hum-8 Myosin motor domain-containing protein, Caenorhabditis elegans

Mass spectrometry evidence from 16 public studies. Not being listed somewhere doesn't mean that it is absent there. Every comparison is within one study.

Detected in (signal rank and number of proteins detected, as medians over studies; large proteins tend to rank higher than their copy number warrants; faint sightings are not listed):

• intestine | no. 1200 of 2100 (1 study)
• larva | no. 1700 of 3300 (1 study)
• young adult | no. 2200 of 5200 (2 studies, 1400 to 3000)
• whole animal | no. 2600 of 5000 (3 studies, 2200 to 2900)
• whole body | no. 2800 of 5100 (2 studies, 2200 to 3500)
• whole organism | no. 2800 of 4500 (3 studies, 2300 to 2800)

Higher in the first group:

• daf-2(e1370) vs wild type, both at day 15 of adulthood, in whole adult C. elegans worms: 2.4x (n=4)

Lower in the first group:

• added Hsp17 vs no added chaperone, in soluble fraction of lysate from non-synchronized hsp-17 deletion Caenorhabditis elegans heated at 37 °C: 2.3x (n=4)
• 200 µg/mL silica nanoparticles vs water mock control, in whole 4-day-old adult Caenorhabditis elegans EG1285 unc-47p::GFP GABAergic reporter worms: 2.1x (n=6)

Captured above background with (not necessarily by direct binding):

• TurboID::PRG-1 pull-down vs TurboID::PIE-1 3'UTR control, in TurboID proximity-labelling pull-downs from adult Caenorhabditis elegans: 3.2x (n=3)

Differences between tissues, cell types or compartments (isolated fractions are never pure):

• gonad vs intestine, single-worm tissue, in Caenorhabditis elegans: quantified only in intestine, 1 worm (n=6)
• gonad vs intestine, tissue pooled from five worms, in Caenorhabditis elegans: quantified only in intestine, 5 worms (n=4)